# Proteome of human U2OS cells treated with the Keap1 polymerizer EL133 compared with bardoxolone

EL133 links two bardoxolone-type Keap1 ligands so that it can bridge separate Keap1 dimers into insoluble polymers. Bardoxolone, the monovalent parent, binds Keap1 without polymerizing it. Both activate the transcription factor NRF2. Human U2OS osteosarcoma cells were treated for 20 hours with EL133 or with a matched amount of bardoxolone, and the soluble proteins were compared by label-free mass spectrometry.

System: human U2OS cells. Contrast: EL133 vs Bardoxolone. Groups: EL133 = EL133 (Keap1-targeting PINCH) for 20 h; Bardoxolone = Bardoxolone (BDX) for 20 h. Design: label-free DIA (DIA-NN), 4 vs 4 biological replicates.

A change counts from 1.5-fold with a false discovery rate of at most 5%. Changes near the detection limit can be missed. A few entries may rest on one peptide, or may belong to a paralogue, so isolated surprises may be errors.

Of 6600 proteins compared, 43 were higher and 42 lower in “EL133” than in “Bardoxolone”.

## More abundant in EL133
• Heat shock 70 kDa protein 6 (HSPA6)  3×
• Heme oxygenase 1 (HMOX1)  2.8×
• Nuclear receptor coactivator 4 (NCOA4)  2.7×
• Ethanolamine kinase 1 (ETNK1)  2.2×
• Protrudin (ZFYVE27)  2.2×
• Centrosomal protein POC5 (POC5)  2.1×
• Sterol O-acyltransferase 1 (SOAT1)  2.1×
• Dolichyl pyrophosphate Glc1Man9GlcNAc2 alpha-1,3-glucosyltransferase (ALG8)  2.1×
• Tubulointerstitial nephritis antigen-like (TINAGL1)  2.1×
• Sequestosome-1 (SQSTM1)  2×
• Pancreatic progenitor cell differentiation and proliferation factor (PPDPF)  1.9×
• Coiled-coil-helix-coiled-coil-helix domain-containing protein 2 (CHCHD2)  1.9×
• Zinc finger and BTB domain-containing protein 21 (ZBTB21)  1.9×
• Solute carrier family 35 member E1 (SLC35E1)  1.9×
• Ectoderm-neural cortex protein 1 (ENC1)  1.9×
• (Lyso)-N-acylphosphatidylethanolamine lipase (ABHD4)  1.9×
• Procollagen-lysine,2-oxoglutarate 5-dioxygenase 2 (PLOD2)  1.8×
• 5-aminolevulinate synthase, non-specific, mitochondrial (ALAS1)  1.8×
• Solute carrier family 2, facilitated glucose transporter member 6 (SLC2A6)  1.8×
• C-type lectin domain family 2 member B (CLEC2B)  1.8×
• Sphingolipid delta(4)-desaturase DES1 (DEGS1)  1.8×
• OCIA domain-containing protein 2 (OCIAD2)  1.8×
• Twisted gastrulation protein homolog 1 (TWSG1)  1.7×
• 72 kDa type IV collagenase (MMP2)  1.7×
• Solute carrier family 25 member 32 (SLC25A32)  1.7×
• Growth hormone-inducible transmembrane protein (GHITM)  1.7×
• Serine/threonine-protein kinase 17A (STK17A)  1.6×
• Mitochondrial import inner membrane translocase subunit Tim8 B (TIMM8B)  1.6×
• G1/S-specific cyclin-D3 (CCND3)  1.6×
• Adhesion G-protein coupled receptor G1 (ADGRG1)  1.6×
• Vitamin K epoxide reductase complex subunit 1 (VKORC1)  1.6×
• Probable RNA polymerase II nuclear localization protein SLC7A6OS (SLC7A6OS)  1.6×
• Serine protease FAM111B (FAM111B)  1.6×
• Alpha-crystallin B chain (CRYAB)  1.6×
• Fanconi anemia group I protein (FANCI)  1.5×
• Perilipin-2 (PLIN2)  1.5×
• Cyclin-dependent kinase inhibitor 1 (CDKN1A)  1.5×
• Oxidative stress-induced growth inhibitor 1 (OSGIN1)  1.5×
• Transcription initiation factor TFIID subunit 7 (TAF7)  1.5×
• CYFIP-related Rac1 interactor A (CYRIA)  1.5×
• X antigen family member 1 (XAGE1A)  1.5×
• Membrane-bound glycerophospholipid O-acyltransferase 2 (MBOAT2)  1.5×
• Stearoyl-CoA desaturase (SCD)  1.5×

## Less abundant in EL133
• EGF-containing fibulin-like extracellular matrix protein 1 (EFEMP1)  4.5×
• CCN family member 3 (CCN3)  3.4×
• Zinc finger protein Rlf (RLF)  2.6×
• Atypical kinase COQ8B, mitochondrial (COQ8B)  2.6×
• Monoacylglycerol lipase ABHD2 (ABHD2)  2.4×
• Nuclear receptor subfamily 2 group C member 1 (NR2C1)  2.3×
• Mitochondrial ribonuclease P catalytic subunit (PRORP)  2.2×
• Mitochondrial 10-formyltetrahydrofolate dehydrogenase (ALDH1L2)  2.1×
• Squalene monooxygenase (SQLE)  2.1×
• Kelch-like ECH-associated protein 1 (KEAP1)  2.1×
• Retinol dehydrogenase 10 (RDH10)  2×
• Brefeldin A-inhibited guanine nucleotide-exchange protein 3 (ARFGEF3)  2×
• DnaJ homolog subfamily C member 1 (DNAJC1)  1.9×
• Mitochondrial tRNA methylthiotransferase CDK5RAP1 (CDK5RAP1)  1.9×
• F-box/LRR-repeat protein 17 (FBXL17)  1.9×
• Signal peptidase complex catalytic subunit SEC11C (SEC11C)  1.8×
• Collagen alpha-2(V) chain (COL5A2)  1.8×
• Collagen alpha-1(I) chain (COL1A1)  1.8×
• E3 ubiquitin-protein ligase UBR3 (UBR3)  1.8×
• Bcl-2-like protein 12 (BCL2L12)  1.7×
• Zinc finger protein 462 (ZNF462)  1.7×
• Lanosterol 14-alpha demethylase (CYP51A1)  1.7×
• Tetratricopeptide repeat protein 27 (TTC27)  1.7×
• Origin recognition complex subunit 6 (ORC6)  1.7×
• Ran-binding protein 6 (RANBP6)  1.7×
• DNA polymerase subunit gamma-1 (POLG)  1.6×
• Protein-lysine 6-oxidase (LOX)  1.6×
• DNA polymerase epsilon catalytic subunit A (POLE)  1.6×
• KH domain-containing, RNA-binding, signal transduction-associated protein 1 (KHDRBS1)  1.6×
• Thrombospondin-1 (THBS1)  1.6×
• Agrin (AGRN)  1.6×
• Microtubule cross-linking factor 2 (MTCL2)  1.6×
• Collagen alpha-1(V) chain (COL5A1)  1.6×
• Cip1-interacting zinc finger protein (CIZ1)  1.6×
• Protein Smaug homolog 2 (SAMD4B)  1.6×
• Condensin-2 complex subunit D3 (NCAPD3)  1.6×
• Armadillo repeat-containing protein 6 (ARMC6)  1.5×
• Ferritin light chain (FTL)  1.5×
• Homocysteine-responsive endoplasmic reticulum-resident ubiquitin-like domain member 1 protein (HERPUD1)  1.5×
• Macoilin (MACO1)  1.5×
• Dehydrodolichyl diphosphate synthase complex subunit NUS1 (NUS1)  1.5×
• WD repeat-containing protein 74 (WDR74)  1.5×

Keap1 is about twofold lower after EL133, which fits its removal into insoluble assemblies. Heme oxygenase 1, NCOA4 and SQSTM1 are higher, and so is the stress-inducible chaperone HSPA6. Some differences arise because bardoxolone changes a protein and EL133 does not: EFEMP1, for example, is lower here because bardoxolone raises it strongly compared with vehicle, while EL133 leaves it near the vehicle level.